**CD320, CD320 antigen, Homo sapiens**

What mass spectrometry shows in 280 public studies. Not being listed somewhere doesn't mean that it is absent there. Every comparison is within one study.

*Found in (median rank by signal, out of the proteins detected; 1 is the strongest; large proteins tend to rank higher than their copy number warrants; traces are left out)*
  urine: no. 320 of 1100 (9 studies, middle half 180 to 660)
  amniotic fluid: no. 530 of 1800 (1 study)
  PC-3 cells: no. 1500 of 7500 (5 studies, 1400 to 4500)
  Flp-In 293 cells: no. 1600 of 7700 (1 study)
  Ewing sarcoma cells: no. 1700 of 7300 (1 study)
  LNCaP cells: no. 1800 of 7800 (2 studies, 410 to 3100)
  NCI-H660 cells: no. 2300 of 9500 (1 study)
  JJN-3 cells: no. 2200 of 8400 (1 study)
  BE(2)-C cells: no. 2100 of 7400 (1 study)
  SK-N-BE(2)-C cells: no. 1700 of 4700 (1 study)
  MelJuSo cells: no. 2000 of 6700 (1 study)
  HCT-15 cells: no. 2000 of 5900 (2 studies, 650 to 3300)
  melanoma cells: no. 2300 of 7400 (1 study)
  EA.hy926 cells: no. 2500 of 7900 (2 studies, 1900 to 3100)
  KMS-34 cells: no. 1900 of 4700 (1 study)
  Panc-1 cells: no. 2400 of 6600 (5 studies, 580 to 3700)
  IMR-90 cells: no. 2700 of 7500 (1 study)
  HSC-6 cells: no. 1800 of 3200 (1 study)
  1321N1 cells: no. 3300 of 11000 (1 study)
  foreskin fibroblasts: no. 3000 of 9000 (1 study)
  NCI-H1975 cells: no. 2900 of 7900 (1 study)
  RD cells: no. 2900 of 7700 (2 studies, 2300 to 3500)
  Flp-In T-REx 293 cells: no. 3000 of 8300 (1 study)
  K029A cells: no. 2700 of 6300 (1 study)
  NCI-H2030 cells: no. 3000 of 7900 (1 study)
  NB1 cells: no. 3200 of 8300 (2 studies, 2900 to 3500)
  MIA PaCa-2 cells: no. 2700 of 6100 (5 studies, 1300 to 4300)
  jejunal enteroids: no. 2900 of 6700 (1 study)
  UM-UC-3 cells: no. 2500 of 5200 (1 study)
  NCI-H929 cells: no. 3300 of 8500 (1 study)
  A549-ACE2 cells: no. 2700 of 5700 (1 study)
  SK-MEL-28 cells: no. 3700 of 11000 (1 study)
  MFM223 and MDA-MB-231 cells: no. 3000 of 6900 (1 study)
  SK-MEL-2 cells: no. 3300 of 8000 (1 study)
  UT-7 cells: no. 2800 of 5900 (1 study)
  NB4 cells: no. 2900 of 6000 (1 study)
  A549-ACE2 cells (Homo sapiens with Severe acute respiratory syndrome-related coronavirus): no. 2800 of 5700 (1 study)
  A375 cells: no. 3100 of 6800 (3 studies, 1900 to 3900)
  THP-1 macrophages: no. 2800 of 5500 (1 study)
  HCT116 cells: no. 3200 of 7300 (12 studies, middle half 2800 to 3800)
  HEK293T cells: no. 3200 of 7200 (16 studies, middle half 2800 to 3900)
  lymphoma cell lines: no. 3600 of 9100 (1 study)
  glioma stem cells: no. 3200 of 7000 (1 study)
  SK-N-BE(2) cells: no. 3300 of 7600 (1 study)
  MO3.13 cells: no. 2200 of 3100 (1 study)
  prostate cancer cells: no. 3300 of 7100 (3 studies, 210 to 4900)
  A431 cells: no. 3500 of 8000 (2 studies, 3100 to 3900)
  MCF7 cells: no. 3600 of 8000 (3 studies, 2600 to 3800)
  granulosa cells: no. 3000 of 5700 (1 study)
  HEL cells: no. 3000 of 5500 (1 study)
  H4 cells: no. 2900 of 5100 (1 study)
  MEG-01 cells: no. 3500 of 7400 (1 study)
  induced pluripotent stem cells: no. 3600 of 7800 (9 studies, middle half 2700 to 5100)
  KM12 cells: no. 3400 of 6700 (1 study)
  NT2-D1 cells: no. 2900 of 4800 (1 study)
  DU145 cells: no. 3300 of 6200 (2 studies, 2600 to 4000)
  DLD-1 cells: no. 4100 of 9300 (2 studies, 3800 to 4400)
  HepG2 cells: no. 3900 of 8200 (9 studies, middle half 2800 to 4500)
  VL-17A cells: no. 3300 of 6100 (1 study)
  patient-derived tumoroids: no. 3500 of 6600 (1 study)
  A549-ACE2 cells (Homo sapiens with Severe acute respiratory syndrome coronavirus 2): no. 3200 of 5700 (1 study)
  HEK293 cells: no. 3700 of 7200 (19 studies, middle half 2500 to 3900)
  hESC-derived organoids: no. 3700 of 7200 (1 study)
  K562 cells: no. 3700 of 7200 (6 studies, 1700 to 5000)
  SaOS-2 cells: no. 3200 of 5400 (2 studies, 1800 to 4600)
  aortic endothelial cells: no. 4000 of 8600 (1 study)
  OE33 cells: no. 3200 of 5500 (1 study)
  OCI-Ly1 cells: no. 3900 of 7900 (1 study)
  glioblastoma cells: no. 4100 of 8700 (2 studies, 4000 to 4200)
  MDA-MB-231 cells: no. 3600 of 6600 (8 studies, middle half 2400 to 4100)
  Huh7 cells: no. 3900 of 7800 (6 studies, 1200 to 4700)
  LM2 cells: no. 3800 of 7400 (1 study)
  BLM cells: no. 3900 of 7700 (1 study)
  RPMI-8226 cells: no. 3100 of 4900 (3 studies, 1100 to 3200)
  embryonic stem cells: no. 3800 of 7200 (3 studies, 3600 to 4500)
  SK-MEL-147 cells: no. 4100 of 8000 (1 study)
  LPS141 cells: no. 4200 of 8200 (1 study)
  iPSC-derived cardiomyocytes: no. 4900 of 11000 (1 study)
  MM.1S cells: no. 3900 of 7000 (3 studies, 1900 to 5500)
  LS180 cells: no. 4900 of 11000 (1 study)
  QBI-293 cells: no. 4000 of 7000 (1 study)
  SK-N-BE(2) cells (Homo sapiens with Human alphaherpesvirus 3): no. 3600 of 5600 (1 study)
  A2780 cells: no. 4200 of 7600 (2 studies, 3700 to 4700)
  OV231 cells: no. 4100 of 7200 (1 study)
  umbilical vein endothelial cells: no. 3900 of 6500 (1 study)
  SW480 cells: no. 4500 of 8500 (3 studies, 4400 to 4600)
  HEK293 Flp-In cells: no. 4500 of 8400 (1 study)
  iPSC-derived dopaminergic neurons: no. 4600 of 8800 (1 study)
  HFF-1 cells (Homo sapiens with Human betaherpesvirus 5): no. 3500 of 5100 (1 study)
  brain endothelial cells: no. 4600 of 8500 (1 study)
  OVCAR-8 cells: no. 4000 of 6600 (1 study)
  neural stem cells: no. 4600 of 8400 (2 studies, 3900 to 5200)
  MM6 cells: no. 3800 of 5900 (1 study)
  brain microvascular endothelial cells: no. 4000 of 6500 (2 studies, 3200 to 4900)
  GP2d cells: no. 3900 of 6200 (1 study)
  MV4-11 cells: no. 4300 of 7400 (1 study)
  RKO cells: no. 4300 of 7400 (1 study)
  CD8+ CAR-T cells: no. 4100 of 6400 (1 study)
  CD4+ T cells: no. 4500 of 7700 (2 studies, 4400 to 4600)
  PEO1 cells: no. 4100 of 6300 (1 study)
  SUM159PT cells: no. 4100 of 6400 (3 studies, 2700 to 4500)
  LP-1 cells: no. 4600 of 8100 (1 study)
  ovarian tumor: no. 4900 of 8900 (1 study)
  PLB-985 cells: no. 4000 of 5900 (1 study)
  SW1463 cells: no. 4900 of 8600 (1 study)
  blood outgrowth endothelial cells: no. 4800 of 8300 (1 study)
  OPM-2 cells: no. 4800 of 8100 (1 study)
  MEL202 R625G-DEG cells: no. 4700 of 7900 (1 study)
  lung endothelial cells: no. 4900 of 8500 (1 study)
  endothelial colony forming cells: no. 4900 of 8300 (1 study)
  embryoid bodies: no. 4600 of 7200 (1 study)
  LS1034 cells: no. 4800 of 7900 (1 study)
  HT-29 cells: no. 5200 of 9100 (3 studies, 4400 to 5800)
  gastric cancer cell lines: no. 4700 of 7500 (1 study)
  U2OS cells: no. 4900 of 8000 (3 studies, 2200 to 5600)
  kidney endothelial cells: no. 5100 of 8500 (1 study)
  RCC4 cells: no. 4400 of 6300 (1 study)
  liver endothelial cells: no. 5100 of 8400 (1 study)
  HUVEC: no. 5100 of 8500 (3 studies, 3400 to 5800)
  SH-SY5Y cells: no. 5200 of 8900 (4 studies, 2800 to 5800)
  SW620 cells: no. 5000 of 7900 (1 study)
  cardiac endothelial cells: no. 5100 of 8400 (1 study)
  1BR3-hTERT cells: no. 4800 of 7400 (1 study)
  hepatic stellate cells: no. 4500 of 6400 (1 study)
  U937 cells: no. 4900 of 7300 (1 study)
  retinal pigment epithelium: no. 4800 of 7100 (1 study)
  WM239A cells: no. 4900 of 7200 (1 study)
  induced neurons: no. 5100 of 7600 (1 study)
  Jurkat cells: no. 5300 of 8000 (4 studies, 4500 to 6000)
  RC-K8 cells: no. 5400 of 7800 (1 study)
  iPSC-derived macrophages: no. 5900 of 9100 (1 study)
  T-REx-293 cells: no. 5900 of 8900 (1 study)
  SNU-C5 cells (Homo sapiens with Escherichia coli): no. 6200 of 9100 (1 study)
  colorectal tumor: no. 6600 of 10000 (1 study)

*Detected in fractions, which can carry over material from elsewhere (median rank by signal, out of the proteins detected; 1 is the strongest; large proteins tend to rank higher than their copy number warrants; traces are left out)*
  T128 cells, cell surface: no. 120 of 2800 (1 study)
  HEK293T cells, lysosomes: no. 130 of 2600 (1 study)
  BJAB cells, cell surface: no. 150 of 940 (1 study)
  myeloma plasma cells, cell surface: no. 220 of 2000 (1 study)
  PANC-1 cells, cell surface: no. 260 of 1400 (1 study)
  MIA PaCa-2 cells, cell surface: no. 280 of 1300 (1 study)
  SK-N-BE(2)-C cells, plasma membrane: no. 680 of 4900 (1 study)
  IMR-5 cells, plasma membrane: no. 720 of 4500 (1 study)
  HF-TERT fibroblasts, cell surface (Homo sapiens with human cytomegalovirus): no. 460 of 1700 (1 study)
  colorectal cancer organoids, culture medium: no. 680 of 3700 (1 study)
  plasma cells, cell surface: no. 680 of 3500 (1 study)
  ARPE-19 cells, extracellular vesicles: no. 480 of 1700 (1 study)
  MDA-MB-231 cells, membranes: no. 870 of 4300 (1 study)
  IMR-90 cells, insoluble fraction: no. 1200 of 7300 (1 study)
  HEK293 cells, mitochondria: no. 1300 of 7000 (2 studies, 1100 to 1400)
  NGP cells, plasma membrane: no. 1400 of 5500 (1 study)
  IMR-90 cells, soluble fraction: no. 1900 of 7100 (1 study)
  A549 cells, early endosomes (Homo sapiens with Influenza A virus): no. 2000 of 7400 (1 study)

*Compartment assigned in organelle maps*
  endoplasmic reticulum (UniProt gives cell membrane): Flp-In 293 cells, HEK293 cells
  Golgi apparatus, including endosome and lysosome (UniProt gives cell membrane): MCF7 cells
  plasma membrane: SGBS preadipocytes

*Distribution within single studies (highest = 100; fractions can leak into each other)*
  prostate cancer cell lines 100, endometrium cancer cell lines 79, bone cancer cell lines 73, skin cancer cell lines 68, down to biliary tract cancer cell lines 19
  BT-549 cells 100, HCC1937 cells 49, LCC2 cells 45, SK-BR-3 cells 40, down to HCC1569 cells 24
  CAL-51 cells 100, MDA-MB-157 cells 48, HCC38 cells 48, SUM149PT cells 37, down to T47D cells 17
  BT-549 cells 100, HCC2157 cells 52, HCC1937 cells 43, MDA-MB-453 cells 42, down to HCC1599 cells 32
  foreskin fibroblasts 100, embryonic stem cells 52, embryoid bodies 37
  UT-7 cells 100, NB4 cells 97, MM6 cells 51, PLB-985 cells 40, down to MV4-11 cells 13
  SK-MEL-3 cells 100, SH-4 cells 86, SK-MEL-1 cells 38, G-361 cells 28, down to RPMI-7951 cells 11
  ALL-PO cells 100, A3 cells 80, Kasumi-10 cells 71, BE-13 cells 68, down to 380 cells 25
  SK-N-AS cells 100, HEK293T cells 100, Jurkat cells 46, CAL-33 cells 34
  HuH-6 cells 100, PH5CH hepatocytes 84, Hep3B cells 63, Huh7 cells 51, down to SNU-387 cells 7
  NCI-H1975 cells 100, NCI-H2030 cells 89, SK-MEL-2 cells 80, A431 cells 58, down to MCF7 cells 22
  PH5CH-LTm cells 100, Huh-6 cells 73, PH5CM-LTb1 cells 70, PH5CH cells 61, down to SNU-387 cells 5
  fractions of neural stem cells: nucleus 100, whole 59, cytosol 50
  fractions of MDA-MB-231 cells: small extracellular vesicles 100, blebbisomes 81, motile vesicles 69, large extracellular vesicles 45

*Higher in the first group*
  gemcitabine (20 nM, 24 h) vs untreated — human A375 melanoma cells — 1.8-fold (n=3)
  paraquat (100 µM, 24 h) vs untreated — primary human brain microvascular endothelial cells — quantified only in paraquat (n=3)
  1% O2 vs 20% O2 for 7 days — primary human coronary artery endothelial cells cultured for 7 days — quantified only in 1% O2 (n=5)
  Torin plus ATR inhibitor vs Torin alone — cultured human cells (FamC set) — 1.7-fold (n=4)
  indisulam (24 h) vs DMSO — human HCT116 cells — 1.5-fold (n=6)
  ILE-Deg-tFT expression vs no fusion protein — human HEK293 Flp-In T-REx cells — quantified only in ILE-Deg-tFT (n=4)
  AOX expression in COX6B1 knockout vs COX6B1 knockout — human HEK293 cells — 1.9-fold (n=3)
  TSPAN3 overexpression vs CD63 overexpression — extracellular vesicles from human HEK-293T cells — 1.6-fold (n=3)
  LYSET knockout vs wild type — lysosomes purified from human HEK293T cells — 19-fold (n=3)
  HCMV infection (72 h) vs mock, in ZAP knockout cells — human HFF-1 foreskin fibroblasts — quantified only in KO HCMV 72h (n=4)
  MG132 (from 2 h after infection) vs no MG132, in vaccinia virus infection at 12 h — human HFFF-TERT fibroblasts — 2-fold (n=3)
  10 mM FAC vs untreated — human Huh7 hepatoma cells — 1.6-fold (n=4)
  iPSC 201B7 vs parental dermal fibroblasts — human induced pluripotent stem cells 201B7 vs human dermal fibroblasts HDF1388 in culture — 2.1-fold (n=3)
  JC polyomavirus infection (day 21) vs mock infection — small extracellular vesicles from the supernatant of human iPSC-derived astrocytes — 1.9-fold (n=4)
  day 7 of differentiation vs day 0 iPSCs — human Ff-I01 iPSCs differentiated into hepatocyte-like cells in 2D culture — 1.4-fold (n=3)
  day 13 of differentiation vs day 0 iPSCs — human Ff-I01 iPSCs differentiated into hepatocyte-like cells in 2D culture — 1.6-fold (n=3)
  day 21 of differentiation vs day 0 iPSCs — human Ff-I01 iPSCs differentiated into hepatocyte-like cells in 2D culture — 2.2-fold (n=3)
  ATP6V1E1 knockdown vs non-targeting control — lysosomes isolated by Lyso-IP from human K562 CRISPRi cells (total lysosomal extract) — 3.2-fold (n=3)
  EZH2 inhibitor vs DMSO — human OCI-Ly18 diffuse large B cell lymphoma cells — 2-fold (n=4)
  DOT1L inhibitor plus EZH2 inhibitor vs DMSO — human OCI-Ly18 diffuse large B cell lymphoma cells — 1.9-fold (n=4)
  1 mM glyoxal (48 h) vs untreated — primary human umbilical vein endothelial cells (HUVEC) — 1.8-fold (n=4)

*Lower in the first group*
  6 Gy irradiation (48 h) vs untreated, in PBRM1 knockout cells — human 1BR3-hTERT immortalized fibroblasts — 1.7-fold (n=2)
  PeS-9 (4 µM, 48 h) vs DMSO vehicle — human 22Rv1 prostate cancer cells — 2.1-fold (n=3)
  vemurafenib (24 h) vs untreated — human A375 melanoma cells — 1.6-fold (n=3)
  gefitinib (48 h) vs untreated, both with BCL6 siRNA — human A431 epidermoid carcinoma cells — 1.6-fold (n=3)
  A. baumannii outer membrane vesicles (100 μg/ml, 3 h) vs PBS — human A549 lung epithelial cells — 1.8-fold (n=5)
  myelomeningocele vs healthy fetuses — amniotic fluid supernatant from human fetal pregnancies — 1.5-fold (n=18)
  doxycycline-induced EWSR1-FLI1 knockdown vs untreated — human CHLA-10 Ewing sarcoma cells with doxycycline-inducible EWSR1-FLI1 shRNA — 1.9-fold (n=3)
  Torin vs DMSO — cultured human cells (FamC set) — 1.4-fold (n=4)
  Torin plus CK2 inhibitor vs Torin alone — cultured human cells (FamC set) — 1.7-fold (n=4)
  Torin plus CK2 inhibitor vs Torin alone — cultured human cells (FamB set) — 1.7-fold (n=4)
  cysteine vs untreated — human cultured cells — 2.1-fold (n=3)
  WEHI-092 (10 µM, 6 h) vs DMSO — human DLD-1 colorectal cancer cells — 1.6-fold (n=5)
  WEHI-092 (6 h) vs DMSO — human DLD-1 colorectal adenocarcinoma cells — 1.6-fold (n=5)
  embryoid bodies vs iPSCs — embryoid bodies differentiated from human hi12 iPSCs vs human hi12 induced pluripotent stem cells — 1.7-fold (n=3)
  embryoid body differentiation vs undifferentiated stem cells — embryoid bodies differentiated from human H9 embryonic stem cells vs human H9 embryonic stem cells — 1.4-fold (n=3)
  embryoid body differentiation vs undifferentiated stem cells — embryoid bodies differentiated from human HS980 embryonic stem cells vs human HS980 embryonic stem cells — 2.1-fold (n=3)
  polychromatophilic stage vs late basophilic stage — FACS-sorted erythroid cells from in vitro differentiation of human CD34+ hematopoietic stem and progenitor cells — 2.4-fold (n=4)
  doxycycline-induced EWSR1-ERG knockdown vs untreated — human EW-3 Ewing sarcoma cells with doxycycline-inducible EWSR1-ERG shRNA — 1.6-fold (n=3)
  COX6B1 knockout vs wild type — human HEK293 cells — 2.1-fold (n=3)
  ATP5F1B knockout vs wild type — human HEK293 cells — 1.9-fold (n=3)
  SDHA knockout vs control — human HEK293 cells — 1.9-fold (n=3)
  hypoxia (1% O2, 1 week) vs normoxia (21% O2) — human HEK293 wild-type cells — 2-fold (n=3)
  chronic heat stress 39 °C for 1 day vs 37 °C, Hsp90β knockout — human HEK293T cells — 1.5-fold (n=3)
  DMAC1 knockout vs wild type — human HEK293T cells — quantified only in wild type (n=3)
  cysteine-free medium vs complete medium (24 h) — human HEK293T cells — 1.5-fold (n=4)
  10-fold excess cysteine vs complete medium (24 h) — human HEK293T cells — 1.7-fold (n=4)
  MLN4924 vs DMSO in complete medium — human HEK293T cells — 2.3-fold (n=4)
  MLN4924 vs DMSO in cysteine-free medium — human HEK293T cells — 2.6-fold (n=4)
  MARCHF6 knockout vs non-targeting control — human HEK293T cells — 1.4-fold (n=3)
  vaccinia virus infection (18 h) vs mock — human HFFF-TERT fibroblasts, cell-surface glycoprotein enrichment — 1.9-fold (n=2)
  Torin2 (24 h) vs DMSO — human HMC3 microglial cells — 1.6-fold (n=3)
  PHD2 and GSTP1 double knockout vs control — human HT29 colorectal cancer cells — 1.6-fold (n=3)
  interferon gamma vs untreated — cultured human umbilical vein endothelial cells — 2.2-fold (n=3)
  replicative senescent vs proliferative — NP-40-insoluble fraction of human IMR90 lung fibroblasts — 2.4-fold (n=4)
  replicative senescent vs proliferative, both ATP-supplemented — NP-40-insoluble fraction of human IMR90 lung fibroblasts — 3.9-fold (n=4)
  replicative senescent vs proliferative — NP-40-soluble fraction of human IMR90 lung fibroblasts — 2.5-fold (n=4)
  replicative senescent vs proliferative, both ATP-supplemented — NP-40-soluble fraction of human IMR90 lung fibroblasts — 2-fold (n=4)
  replicative senescent vs proliferative — total lysate of human IMR90 lung fibroblasts — 2.9-fold (n=4)
  Inflachromene (5 days) vs untreated — proliferative early-passage human IMR90 lung fibroblasts — 2.7-fold (n=3)
  serum starvation (0.01% FBS, 1 day) vs complete medium — proliferative early-passage human IMR90 lung fibroblasts — 2.5-fold (n=3)
  replicative senescence vs proliferative cells — human IMR90 lung fibroblasts — 2.1-fold (n=4)
  replicative senescence vs proliferative — human IMR90 lung fibroblasts — 2.3-fold (n=4)
  replicative senescence vs proliferative, both treated with 8 uM Bortezomib for 4 h — human IMR90 lung fibroblasts — 2.3-fold (n=4)
  induced hepatocytes vs iPSCs, both control — induced hepatocytes differentiated from human iPSCs in culture vs human induced pluripotent stem cells — 9.3-fold (n=5)
  Ngn2-induced neurons (18 days) vs hiPSCs — human hiPSC-derived Ngn2-induced neurons vs human hiPSCs — 3.1-fold (n=2)
  day 7 of neuronal induction vs undifferentiated iPSCs — human iPSC-derived cells carrying doxycycline-inducible NGN2, cultured feeder-free — 4.4-fold (n=3)
  day 14 of neuronal induction vs undifferentiated iPSCs — human iPSC-derived cells carrying doxycycline-inducible NGN2, cultured feeder-free — 4.1-fold (n=3)
  day 3 of neuronal differentiation vs undifferentiated iPSCs — human KOLF2.1J iPSCs differentiated into neurons in culture — quantified only in day 0 (n=5)
  erdafitinib-resistant vs parental — human JMSU1 bladder cancer cells — 1.7-fold (n=3)
  imatinib vs untreated in K562 — human K562 chronic myeloid leukemia cells and their imatinib-resistant derivative ImR — 1.8-fold (n=4)
  compound T (48 h) vs DMSO — human LNCaP cells — 3.7-fold (n=3)
  day 15 of differentiation vs day 0, wild type — human LUHMES cells differentiated towards neurons in culture — 6.3-fold (n=3)
  TGF-β1 (10 days) vs untreated — human MCF10A cells — 1.7-fold (n=2)
  long-term estrogen-deprived (LTED) cells in their own estrogen-free medium vs parental cells in normal medium — human MCF7 breast cancer cells — 2.2-fold (n=3)
  tamoxifen-resistant (TAMR) cells with 4-hydroxytamoxifen vs parental cells in normal medium — human MCF7 breast cancer cells — 1.6-fold (n=3)
  doxycycline-induced EWSR1-FLI1 knockdown vs untreated — human MHH-ES-1 Ewing sarcoma cells with doxycycline-inducible EWSR1-FLI1 shRNA — 1.9-fold (n=3)
  JPH203 vs untreated — human MIA PaCa-2 pancreatic cancer cells — 1.4-fold (n=3)
  PMA vs untreated — human MO3.13 oligodendroglial cell line — quantified only in Control (n=3)
  IFN-γ (24 h) vs no IFN-γ, both with PTP4A1 siRNA — human NCI-H1944 lung adenocarcinoma cells — 1.5-fold (n=3)
  IFN-γ (48 h) vs no IFN-γ, both with PTP4A1 siRNA — human NCI-H1944 lung adenocarcinoma cells — 1.7-fold (n=3)
  BCL2 inhibitor (72 h) vs DMSO — human high-grade serous ovarian cancer cells — 2.4-fold (n=3)
  MEK inhibitor (72 h) vs DMSO — human high-grade serous ovarian cancer cells — 1.7-fold (n=3)
  500 nM brequinar (7 days) vs DMSO — human PaTu-8902 pancreatic cancer cells — 1.3-fold (n=3)
  5 uM brequinar (7 days) vs DMSO — human PaTu-8902 pancreatic cancer cells — 1.9-fold (n=3)
  compound T (48 h) vs DMSO — human PC3 cells — 2.8-fold (n=3)
  olaparib plus abiraterone (24 h) vs untreated — patient-derived organoids from metastatic prostate cancer (line B110L) — 1.7-fold (n=2)
  olaparib plus abiraterone vs olaparib alone (24 h) — patient-derived organoids from metastatic prostate cancer (line B110L) — 1.8-fold (n=2)
  STAU1 knockdown vs control — human RD embryonal rhabdomyosarcoma cells — 1.8-fold (n=3)
  doxycycline-induced EWSR1-FLI1 knockdown vs untreated — human RD-ES Ewing sarcoma cells with doxycycline-inducible EWSR1-FLI1 shRNA — 1.7-fold (n=3)
  day 3 vs day 0 of neuronal induction, 2D culture — human ReNcell neural stem cells differentiated into neurons — 2.9-fold (n=2)
  day 8 vs day 0 of neuronal induction, 2D culture — human ReNcell neural stem cells differentiated into neurons — 2.4-fold (n=2)
  day 18 vs day 0 of neuronal induction, 2D culture — human ReNcell neural stem cells differentiated into neurons — 1.6-fold (n=2)
  day 3 vs day 0 of neuronal induction, 3D culture — human ReNcell neural stem cells differentiated into neurons — 3-fold (n=2)
  day 8 vs day 0 of neuronal induction, 3D culture — human ReNcell neural stem cells differentiated into neurons — 2.1-fold (n=2)
  differentiation for 10 days vs undifferentiated, wild type — human SH-SY5Y neuroblastoma cells — 2.2-fold (n=3)
  doxycycline-induced EWSR1-FLI1 knockdown vs untreated — human SK-ES-1 Ewing sarcoma cells with doxycycline-inducible EWSR1-FLI1 shRNA — 1.8-fold (n=3)
  hypoxia vs normoxia, both at pH 7.4 — human SW1222 colorectal cancer cells — 1.9-fold (n=3)
  hypoxia vs normoxia, both at pH 6.4 — human SW1222 colorectal cancer cells — 2.5-fold (n=3)
  acidic pH 6.4 vs pH 7.4, both in hypoxia — human SW1222 colorectal cancer cells — 4.8-fold (n=3)
  SW620 vs SW480 cells — human SW620 colorectal adenocarcinoma cells vs human SW480 colorectal adenocarcinoma cells — 1.5-fold (n=3)
  temozolomide for 3 days vs untreated — human U251 glioblastoma cells under continuous temozolomide treatment — 1.7-fold (n=5)
  temozolomide for 6 days vs untreated — human U251 glioblastoma cells under continuous temozolomide treatment — 2-fold (n=5)
  temozolomide for 10 days vs untreated — human U251 glioblastoma cells under continuous temozolomide treatment — 1.5-fold (n=5)
  CKD stage 3 vs healthy controls — urine of adult people — 3.3-fold (n=6)
  CKD stage 5 vs healthy controls — urine of adult people — 19-fold (n=6)
  CKD stage 5 vs CKD stage 1 — urine of adult people — 7.9-fold (n=9)
  TA shRNA knockdown vs no knockdown, both with doxycycline for 9 days — human WaGa Merkel cell carcinoma cells — quantified only in control (n=3)
  aging vs control — human WI-38 fibroblast cells — 2.3-fold

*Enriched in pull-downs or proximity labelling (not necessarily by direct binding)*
  HA-calnexin pull-down vs HA tag alone, mock-infected — anti-HA pull-downs from human A549 cells constitutively expressing HA-tagged proteins — quantified only in CNX mock (n=4)
  GlcNAz labeling vs no GlcNAz — GlcNAz click-chemistry pull-downs from human HEK293T cells — 5.2-fold (n=3)
  mature ISG15 bait vs eDHFR bait, both with interferon-α for 24 h — anti-FLAG Virotrap particle pull-downs from human HEK293T cells — 2-fold (n=4)
  ALFA-calnexin pull-down vs empty vector pull-down — anti-ALFA pull-downs from human HEK293T CNX knockout cells — quantified only in ALFA-CNX (n=3)
  biotinylated glycoproteins vs non-biotinylated background, TECPR2 mutant cells — cell surface of human 293T cells — 64-fold (n=4)
  Flag-UBL3 pull-down vs Flag empty vector — anti-FLAG pull-downs from human MDA-MB-231 cells — quantified only in Flag-UBL3 (n=3)
  TLR7 probe vs IgG control — streptavidin pull-downs of cell-surface proximity-labelled human MEL562 melanoma cells — 11-fold (n=3)
  Ac4GalNAz-labelled pull-down vs vehicle (DMSO) pull-down — streptavidin pull-downs of newly synthesized extracellular matrix proteins from human NCI-H358 lung carcinoma cells grown in decellularized rat lung scaffolds — quantified only in scaffold Ac4GalNAz (n=3)
  endocytosed biotinylated capture vs control capture, hypoxia — streptavidin pull-downs from patient-derived glioblastoma culture U3017MG — quantified only in Endocytosed hypoxia (n=3)
  StcE E447D pull-down vs unenriched lysate — StcE E447D mucin pull-downs from human SK-BR-3 breast cancer cell lysate vs human SK-BR-3 breast cancer cell lysate — 160-fold (n=3)

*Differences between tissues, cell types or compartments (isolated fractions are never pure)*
  nucleus vs cytosol, resting cells — Homo sapiens CD4+ T cells — 3.9-fold higher (n=3)
  membrane/organelle fraction vs cytosol, resting cells — Homo sapiens CD4+ T cells — 3.7-fold higher (n=3)
  isolated cerebral vessels vs bulk cortical tissue — cortical brain tissue of healthy adult humans — 3.8-fold higher (n=4)
  fibroblasts vs iPSCs — Homo sapiens — 2.6-fold lower (n=3)
  foreskin fibroblasts vs H9 embryonic stem cells — Homo sapiens — 1.9-fold higher (n=3)
  HepG2 cells vs PH5CH hepatocytes — Homo sapiens — 1.8-fold lower (n=3)
  hiPS cells vs HEK293 cells, both carrying inducible KRAB-dCas9 — Homo sapiens — 2.9-fold higher (n=3)
  nucleus vs whole cell input — human neural stem cells — 1.6-fold higher (n=4)
  nucleus vs cytosol — human neural stem cells — 2-fold higher (n=4)

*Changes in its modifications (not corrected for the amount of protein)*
  K278 ubiquitination (GlyGly on lysine) (Q9NPF0): CSK inhibitor (5 min) vs DMSO — human TMD8 B-cell lymphoma cells — 2.2-fold higher (n=2)